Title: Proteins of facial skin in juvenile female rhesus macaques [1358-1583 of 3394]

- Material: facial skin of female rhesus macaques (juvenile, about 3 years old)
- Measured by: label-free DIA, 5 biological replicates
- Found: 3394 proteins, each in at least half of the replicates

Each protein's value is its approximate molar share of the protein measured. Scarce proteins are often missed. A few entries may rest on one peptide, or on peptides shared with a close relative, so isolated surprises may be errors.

- MRPS11 (Small ribosomal subunit protein uS11m): 20 ppm
- F7G8J6: 20 ppm
- CD248 (Endosialin): 20 ppm, detected in 4 of 5
- APOC2 (Apolipoprotein C-II): 20 ppm, detected in 4 of 5
- NUDCD2 (NudC domain-containing protein 2): 20 ppm
- PTGDS (Prostaglandin-H2 D-isomerase): 20 ppm, detected in 4 of 5
- BRI3BP (BRI3-binding protein): 20 ppm
- PGM5 (Phosphoglucomutase 5): 19 ppm
- AKR7L (Aldo-keto reductase family 7, member A2 (aflatoxin aldehyde reductase)): 19 ppm
- EHD4 (EH domain containing 4): 19 ppm
- REEP5 (Receptor expression-enhancing protein): 19 ppm
- SRRM2 (Serine/arginine repetitive matrix 2): 19 ppm
- PSMD11 (26S proteasome non-ATPase regulatory subunit 11): 19 ppm
- NDUFA5 (NADH dehydrogenase [ubiquinone] 1 alpha subcomplex subunit 5): 19 ppm
- FAH (Fumarylacetoacetase): 19 ppm
- A0A1D5QGI9: 19 ppm
- ATL3 (Atlastin GTPase 3): 19 ppm
- GRB2 (Growth factor receptor-bound protein 2): 19 ppm
- A0A1D5Q3J7: 19 ppm
- OMA1 (Tumor-associated calcium signal transducer 2): 19 ppm
- EFTUD2 (116 kDa U5 small nuclear ribonucleoprotein component): 19 ppm
- A0A1D5QB27: 19 ppm
- PRPF19 (Pre-mRNA-processing factor 19): 19 ppm
- A0A1D5Q8U8: 19 ppm
- VASP (Vasodilator stimulated phosphoprotein): 19 ppm
- LOC722929 (Tubulin beta chain): 19 ppm
- F7FXC0: 19 ppm, detected in 3 of 5
- A0A1D5RJ46: 19 ppm, detected in 4 of 5
- BAG3 (BAG family molecular chaperone regulator 3): 19 ppm
- A0A1D5Q3S8: 19 ppm
- SERPINB8 (Serpin B8 isoform a): 19 ppm
- PSMD14 (26S proteasome non-ATPase regulatory subunit 14): 19 ppm
- A0A1D5REF1: 19 ppm
- ABLIM1 (Actin-binding LIM protein 1 isoform b): 19 ppm
- A0A1D5Q750: 19 ppm
- SNX6 (Sorting nexin): 19 ppm
- A0A1D5R0S2: 19 ppm, detected in 4 of 5
- EGK_07163 (CLIC N-terminal domain-containing protein): 19 ppm, detected in 4 of 5
- EGK_11564 (Inter-alpha-trypsin inhibitor heavy chain 4): 19 ppm
- A0A1D5QX89: 19 ppm
- A0A1D5RBN3: 19 ppm
- FRG1 (Protein FRG1): 19 ppm, detected in 4 of 5
- FA2H (Fatty acid 2-hydroxylase): 19 ppm
- ALDH1L2 (10-formyltetrahydrofolate dehydrogenase): 19 ppm
- DHCR7 (7-dehydrocholesterol reductase): 19 ppm
- F7GXQ7: 19 ppm
- COA6 (Cytochrome c oxidase assembly factor 6 homolog): 18 ppm
- APOOL (MICOS complex subunit): 18 ppm
- A0A1D5QFQ0: 18 ppm, detected in 3 of 5
- A0A1D5Q834: 18 ppm, detected in 4 of 5
- PCBD1 (Pterin-4-alpha-carbinolamine dehydratase): 18 ppm
- RTCB (RNA-splicing ligase RtcB homolog): 18 ppm
- HSD17B4 (Peroxisomal multifunctional enzyme type 2): 18 ppm
- NAE1 (NEDD8-activating enzyme E1 regulatory subunit): 18 ppm
- TPM4 (Tropomyosin 4): 18 ppm
- COQ3 (Ubiquinone biosynthesis O-methyltransferase, mitochondrial): 18 ppm
- F7AD80: 18 ppm
- HARS1 (Histidine--tRNA ligase, cytoplasmic): 18 ppm
- SAFB2 (Scaffold attachment factor B2): 18 ppm
- PREP (Prolyl endopeptidase): 18 ppm
- LMAN2 (Lectin, mannose binding 2): 18 ppm
- USO1 (General vesicular transport factor p115): 18 ppm
- MATR3 (Matrin-3): 18 ppm
- MAT2A (S-adenosylmethionine synthase): 18 ppm
- GLRX5 (Glutaredoxin-related protein 5, mitochondrial): 18 ppm
- EPB41L2 (Band 4.1-like protein 2 isoform a): 18 ppm
- CYB5B (Cytochrome b5 type B): 18 ppm
- UGDH (UDP-glucose 6-dehydrogenase): 18 ppm
- EIF3I (Eukaryotic translation initiation factor 3 subunit I): 18 ppm
- DCUN1D2 (Defective in cullin neddylation 1 domain containing 2): 18 ppm, detected in 4 of 5
- EGK_08523 (Medium-chain acyl-CoA ligase ACSF2, mitochondrial): 18 ppm
- A0A1D5Q5U2: 18 ppm
- THY1 (Thy-1 membrane glycoprotein): 18 ppm, detected in 3 of 5
- SEC31A (Protein transport protein Sec31A): 18 ppm
- ARL8B (ADP-ribosylation factor-like protein 8B): 18 ppm
- A0A1D5Q544: 18 ppm
- A0A1D5Q2F2: 18 ppm
- F6UG50: 18 ppm, detected in 4 of 5
- RAB21 (Ras-related protein Rab-21): 18 ppm
- CRABP1 (Cellular retinoic acid binding protein 1): 18 ppm
- TOM1 (Target of myb1 membrane trafficking protein): 18 ppm
- CLNS1A (Methylosome subunit pICln): 18 ppm, detected in 3 of 5
- MUCL1 (Mucin-like 1): 18 ppm, detected in 4 of 5
- SRSF9 (Serine/arginine-rich splicing factor 9): 18 ppm
- CCT5 (T-complex protein 1 subunit epsilon): 18 ppm
- EPS8L2 (Epidermal growth factor receptor kinase substrate 8-like protein 2): 18 ppm
- NUDT5 (ADP-sugar pyrophosphatase): 18 ppm
- EGK_04328 (Translation initiation factor eIF2B subunit alpha): 18 ppm
- THRAP3 (Thyroid hormone receptor associated protein 3): 18 ppm
- TMT1A (Thiol methyltransferase 1A): 18 ppm
- EIF3A (Eukaryotic translation initiation factor 3 subunit A): 18 ppm
- A0A1D5QG24: 18 ppm
- G7MN44: 18 ppm
- CPXM2 (Inactive carboxypeptidase-like protein X2): 18 ppm, detected in 4 of 5
- A0A1D5QGP4: 18 ppm
- COQ4 (Ubiquinone biosynthesis protein COQ4 homolog, mitochondrial): 18 ppm, detected in 4 of 5
- FAM82A2 (Regulator of microtubule dynamics protein 3): 18 ppm
- FAHD2A (Fumarylacetoacetate hydrolase domain containing 2A): 18 ppm
- A0A1D5QUI1: 17 ppm
- A0A1D5QY25: 17 ppm
- ECM1 (Extracellular matrix protein 1): 17 ppm
- EGK_18912 (DNA-dependent protein kinase catalytic subunit): 17 ppm
- SURF4 (Surfeit locus protein 4): 17 ppm
- EGK_07904 (Osteomodulin): 17 ppm
- AHNAK2 (Protein AHNAK2): 17 ppm
- ADSL (Adenylosuccinate lyase): 17 ppm
- F6W1J6: 17 ppm
- EGK_18884 (Ankyrin-1): 17 ppm, detected in 4 of 5
- A0A1D5QA53: 17 ppm
- SERPINB9 (Serpin B9): 17 ppm
- A0A1D5QI23 (NmrA-like family domain-containing protein 1): 17 ppm, detected in 4 of 5
- A0A1D5QLK5: 17 ppm
- A0A1D5R436: 17 ppm
- IARS2 (Isoleucine--tRNA ligase, mitochondrial): 17 ppm
- EGK_02851 (Ig-like domain-containing protein): 17 ppm
- CORO1C (Coronin): 17 ppm
- A0A1D5RD66: 17 ppm
- GMPPB (Mannose-1-phosphate guanylyltransferase catalytic subunit beta): 17 ppm
- DCXR (L-xylulose reductase): 17 ppm
- FUBP3 (Far upstream element-binding protein 3): 17 ppm
- TARS1 (threonine--tRNA ligase): 17 ppm
- CILP (Cartilage intermediate layer protein 1): 17 ppm, detected in 4 of 5
- EIF2S1 (Eukaryotic translation initiation factor 2 subunit 1): 17 ppm
- ENDOD1 (Endonuclease domain containing 1): 17 ppm
- EGK_15767 (Starch-binding domain-containing protein 1): 17 ppm, detected in 4 of 5
- PARP3 (Poly [ADP-ribose] polymerase): 17 ppm, detected in 3 of 5
- MCAM (Cell surface glycoprotein MUC18): 17 ppm
- EGK_16447 (Complement component C7): 17 ppm, detected in 4 of 5
- TGM3 (protein-glutamine gamma-glutamyltransferase): 17 ppm
- HUWE1 (E3 ubiquitin-protein ligase HUWE1): 17 ppm
- TSN (Translin): 17 ppm
- A0A1D5RB04: 17 ppm
- LYPLA2 (palmitoyl-protein hydrolase): 17 ppm
- ADD3 (Gamma-adducin isoform b): 17 ppm
- OTUB1 (Ubiquitin thioesterase OTUB1): 17 ppm
- ABCA8 (ATP binding cassette subfamily A member 8): 17 ppm
- UBE2M (NEDD8-conjugating enzyme UBC12): 17 ppm
- TARDBP (TAR DNA-binding protein 43): 17 ppm
- F6VSH3: 17 ppm
- ACAD11 (Acyl-CoA dehydrogenase family member 11): 17 ppm
- F6YSK1 (Ig-like domain-containing protein): 17 ppm, detected in 3 of 5
- PSMB5 (Proteasome subunit beta): 17 ppm
- AKR1C4 (Aldo-keto reductase family 1, member C2): 17 ppm
- F6QY71: 17 ppm
- ESYT2 (Extended synaptotagmin-2): 17 ppm
- H1-1 (H1.1 linker histone, cluster member): 17 ppm, detected in 4 of 5
- EGK_01301 (Keratinocyte proline rich protein): 17 ppm, detected in 4 of 5
- GET4 (Guided entry of tail-anchored proteins factor 4): 17 ppm, detected in 3 of 5
- A0A1D5R907: 17 ppm
- NHP2 (H/ACA ribonucleoprotein complex subunit 2): 17 ppm
- SERPINB6 (Serpin B6): 17 ppm
- HEBP2 (Heme-binding protein 2): 17 ppm
- SCIN (Scinderin): 17 ppm
- VARS1 (Valine--tRNA ligase): 17 ppm
- HSPA1A (Heat shock 70 kDa protein 1A/1B): 17 ppm
- HCLS1 (Hematopoietic lineage cell-specific protein): 17 ppm
- SFXN1 (Sidoreflexin): 17 ppm
- SYNM (Synemin isoform A): 17 ppm
- CHD1 (Chromodomain helicase DNA binding protein 1): 17 ppm
- TFAM (Transcription factor A, mitochondrial): 17 ppm
- F7HE92: 17 ppm
- RECQL (ATP-dependent DNA helicase): 17 ppm
- A0A1D5R3Q2: 17 ppm
- SNX1 (Sorting nexin-1): 17 ppm
- DRG2 (Developmentally-regulated GTP-binding protein 2): 17 ppm
- GNMT (Glycine N-methyltransferase): 17 ppm
- PDLIM7 (PDZ and LIM domain 7): 17 ppm
- A0A1D5QSP7: 17 ppm
- HNRNPR (Heteroous nuclear ribonucleoprotein R): 17 ppm
- EGK_21395 (Ig-like domain-containing protein): 16 ppm, detected in 3 of 5
- TGM2 (Protein-glutamine gamma-glutamyltransferase 2): 16 ppm
- SLC25A1 (Tricarboxylate transport protein, mitochondrial): 16 ppm
- ISOC1 (Isochorismatase domain-containing protein 1): 16 ppm
- CCAR2 (Cell cycle and apoptosis regulator 2): 16 ppm
- ABHD11 (sn-1-specific diacylglycerol lipase ABHD11): 16 ppm
- HACD2 (Very-long-chain (3R)-3-hydroxyacyl-CoA dehydratase): 16 ppm, detected in 4 of 5
- LOC702046 (Serpin B6): 16 ppm, detected in 4 of 5
- CHMP5 (Charged multivesicular body protein 5): 16 ppm, detected in 3 of 5
- UFC1 (Ubiquitin-fold modifier-conjugating enzyme 1): 16 ppm
- ACY1 (Aminoacylase-1): 16 ppm
- G7NAK5: 16 ppm, detected in 3 of 5
- MYOF (Myoferlin): 16 ppm
- KLK6 (Kallikrein-6 isoform A preproprotein): 16 ppm
- OVGP1 (Methylosome protein WDR77): 16 ppm, detected in 4 of 5
- ACSS2 (Acetyl-coenzyme A synthetase, cytoplasmic): 16 ppm
- QARS1 (Glutamine--tRNA ligase): 16 ppm
- HNRNPDL (Heterogeneous nuclear ribonucleoprotein D-like): 16 ppm
- C8A (Complement C8 alpha chain): 16 ppm
- A0A1D5Q0P6: 16 ppm
- F7EFW1 (Ectonucleoside triphosphate diphosphohydrolase 1): 16 ppm
- NUP93 (Nuclear pore complex protein Nup93): 16 ppm
- F6R3N5: 16 ppm
- CZIB (CXXC motif containing zinc binding protein): 16 ppm
- MTAP (S-methyl-5'-thioadenosine phosphorylase): 16 ppm
- SERPIND1 (Heparin cofactor 2): 16 ppm
- EGK_18824 (Glutathione reductase): 16 ppm
- S100A9 (Protein S100): 16 ppm, detected in 3 of 5
- AP1B1 (AP complex subunit beta): 16 ppm
- EGK_06500 (NACHT, LRR and PYD domains-containing protein 10): 16 ppm, detected in 3 of 5
- EGK_08681 (Uncharacterized protein): 16 ppm, detected in 3 of 5
- A0A1D5R9I4: 16 ppm
- OSTF1 (Osteoclast-stimulating factor 1): 16 ppm
- SLC44A2 (Choline transporter-like protein): 16 ppm
- EGK_01256 (26S proteasome non-ATPase regulatory subunit 4): 16 ppm
- VWA5A (von Willebrand factor A domain-containing protein 5A): 16 ppm
- EGK_09327 (Importin subunit alpha): 16 ppm
- NOP58 (Nucleolar protein 58): 16 ppm
- SRSF6 (Serine and arginine rich splicing factor 6): 16 ppm
- FAM98B (Family with sequence similarity 98 member B): 16 ppm
- AARS1 (Alanine--tRNA ligase): 16 ppm
- SEC23A (Protein transport protein SEC23): 16 ppm
- GET3 (Guided entry of tail-anchored proteins factor 3, ATPase): 16 ppm
- A0A1D5QHG0: 16 ppm
- BPGM (Phosphoglycerate mutase): 16 ppm
- CNN3 (Calponin): 16 ppm
- PSMC6 (26S proteasome regulatory subunit 10B): 16 ppm
- LOC706480 (Nucleosome assembly protein 1-like 1): 16 ppm
- F6Z6Q9: 16 ppm
- FITM2 (Fat storage-inducing transmembrane protein 2): 16 ppm, detected in 4 of 5
- PALLD (Palladin): 16 ppm
- KLHL40 (Kelch like family member 40): 16 ppm
- FUCA1 (Tissue alpha-L-fucosidase): 16 ppm
- LXN (Latexin): 16 ppm
- OSGEP (N(6)-L-threonylcarbamoyladenine synthase): 16 ppm
- LSM6 (U6 snRNA-associated Sm-like protein LSm6): 16 ppm
- F7GF27: 16 ppm